## Cdc42, Cell division control protein 42 homolog, Rattus norvegicus [Q8CFN2]

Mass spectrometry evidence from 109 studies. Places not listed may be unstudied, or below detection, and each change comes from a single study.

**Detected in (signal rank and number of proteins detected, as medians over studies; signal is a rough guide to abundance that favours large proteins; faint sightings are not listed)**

* NR8383 cells [no. 66 of 6000 (1 study)]
* thymus [no. 210 of 3800 (1 study)]
* lung [no. 250 of 5100 (3 studies, 160 to 320)]
* spleen [no. 180 of 2600 (1 study)]
* blood [no. 140 of 1400 (1 study)]
* cerebral cortex [no. 250 of 3900 (1 study)]
* INS-1 cells [no. 310 of 5000 (1 study)]
* spinal cord [no. 330 of 5500 (4 studies, 240 to 560)]
* spinal dorsal horn [no. 200 of 1700 (1 study)]
* nucleus accumbens [no. 370 of 5900 (2 studies, 250 to 490)]
* cultured neuronal cells [no. 440 of 6300 (1 study)]
* kidney tubules [no. 460 of 5900 (1 study)]
* trigeminal ganglion [no. 440 of 4800 (1 study)]
* urine [no. 290 of 1900 (1 study)]
* medial prefrontal cortex [no. 460 of 4500 (1 study)]
* brain [no. 390 of 3200 (9 studies, middle half 380 to 700)]
* cardiac fibroblasts [no. 370 of 2800 (1 study)]
* neocortex [no. 410 of 3300 (1 study)]
* neurointermediate lobe of pituitary [no. 650 of 7400 (2 studies, 590 to 720)]
* bone marrow mesenchymal stromal cells [no. 660 of 7300 (1 study)]
* lateral septum [no. 480 of 3800 (1 study)]
* PC12 cells [no. 460 of 3600 (3 studies, 280 to 500)]
* hippocampus [no. 500 of 4000 (11 studies, middle half 370 to 800)]
* frontal cortex [no. 600 of 5800 (2 studies, 490 to 710)]
* submandibular gland [no. 550 of 4700 (1 study)]
* cortical neurons [no. 470 of 3300 (2 studies, 430 to 520)]
* INS-1E cells [no. 660 of 6300 (2 studies, 400 to 910)]
* glomerulus [no. 660 of 6200 (1 study)]
* ovary [no. 410 of 2400 (1 study)]
* retina [no. 220 of 690 (1 study)]
* R28 cells [no. 560 of 4200 (1 study)]
* cochlea [no. 400 of 2000 (1 study)]
* heart primordium [no. 800 of 7200 (1 study)]
* cardiomyocytes [no. 560 of 3500 (4 studies, 520 to 1300)]
* primitive heart tube [no. 810 of 7100 (1 study)]
* left ventricle [no. 730 of 5400 (1 study)]
* kidney [no. 660 of 4000 (6 studies, 360 to 940)]
* right ventricle [no. 600 of 3200 (2 studies, 400 to 790)]
* heart ventricle [no. 500 of 2100 (1 study)]
* left atrium [no. 830 of 5600 (1 study)]
* testis [no. 630 of 3000 (4 studies, 440 to 980)]
* cardiomyocyte-neuron co-culture [no. 580 of 2500 (1 study)]
* medial amygdala [no. 790 of 4500 (1 study)]
* RCS cells [no. 680 of 3400 (1 study)]
* colon [no. 520 of 1800 (1 study)]
* skin [no. 350 of 780 (1 study)]
* oligodendrocyte precursor cells [no. 750 of 3400 (1 study)]
* right atrium [no. 970 of 5700 (1 study)]
* plantaris muscle [no. 450 of 1100 (1 study)]
* skeletal muscle [no. 690 of 2600 (2 studies, 470 to 910)]
* INS-1 832/13 cells [no. 780 of 3200 (1 study)]
* heart left ventricle [no. 790 of 3300 (4 studies, 760 to 1000)]
* muscle [no. 520 of 1400 (1 study)]
* heart [no. 790 of 3100 (12 studies, middle half 680 to 980)]
* atrial cardiomyocytes [no. 1100 of 4400 (1 study)]
* C6 cells [no. 530 of 1100 (2 studies, 250 to 810)]
* Sertoli cells [no. 1100 of 4400 (1 study)]
* liver [no. 950 of 3300 (13 studies, middle half 680 to 1100)]
* ependymal cells [no. 570 of 1100 (1 study)]
* primary hepatocytes [no. 860 of 2200 (1 study)]
* astrocytes [no. 880 of 2200 (2 studies, 200 to 1600)]
* bronchoalveolar lavage fluid [no. 740 of 1100 (1 study)]
* biotube graft [no. 940 of 1600 (1 study)]
* spermatocytes [no. 2600 of 4300 (1 study)]

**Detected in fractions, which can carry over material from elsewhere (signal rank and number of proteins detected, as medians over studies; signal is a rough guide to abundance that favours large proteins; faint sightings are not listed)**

* L6 myoblasts, membranes [no. 75 of 6200 (1 study)]
* cultured neuronal cells, culture medium [no. 220 of 2900 (1 study)]
* frontal cortex, synaptosomes [no. 480 of 6700 (1 study)]
* INS-1E cells, cytoplasm [no. 570 of 6800 (1 study)]
* BxPC-3 cells, extracellular vesicles (Homo sapiens with Rattus norvegicus) [no. 260 of 960 (1 study)]
* brain, synaptic vesicles [no. 410 of 2300 (2 studies, 170 to 650)]
* cultured neurons, membranes [no. 460 of 2300 (1 study)]
* hippocampus, synaptoneurosomes [no. 680 of 3800 (1 study)]
* liver, microsomes [no. 880 of 5400 (1 study)]
* PC12 cells, culture medium [no. 540 of 1900 (1 study)]
* striatum, membranes [no. 610 of 2400 (1 study)]
* INS-1E cells, membranes [no. 1700 of 9300 (1 study)]
* INS-1E cells, nucleus [no. 2300 of 9300 (1 study)]

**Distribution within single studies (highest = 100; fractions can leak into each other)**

* brain 100, lung 95, spleen 76, kidney 57, down to skeletal muscle 31
* lung 100, kidney 51, skeletal muscle 30, testis 29
* brain 100, kidney 59, testis 49, liver 35
* fractions of INS-1E cells: whole 100, cytoplasm 94, membranes 17, nucleus 13

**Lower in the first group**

* membrane-enriched fraction of rat L6 myoblast cell line differentiated into myotubes | 7-day myotubes vs undifferentiated myoblasts | 1.6x (n=3)

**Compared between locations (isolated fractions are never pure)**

* Rattus norvegicus | brain vs liver | 2.8x higher (n=3)
* Rattus norvegicus INS-1E cells | membrane fraction vs total lysate | 7x lower (n=3)
* Rattus norvegicus INS-1E cells | nucleus vs total lysate | 7.9x lower (n=3)
* Rattus norvegicus | kidney vs liver | 1.6x higher (n=3)
* Rattus norvegicus | tubules vs glomeruli, after ex vivo perifusion | 2x higher (n=3)
* Rattus norvegicus | liver vs brain | 3x lower (n=8, technical repeats)
* Rattus norvegicus | lung vs kidney | 1.8x higher (n=4)
* Rattus norvegicus | leg muscle vs kidney | 1.5x lower (n=4)
* Rattus norvegicus | testis vs kidney | 1.7x lower (n=4)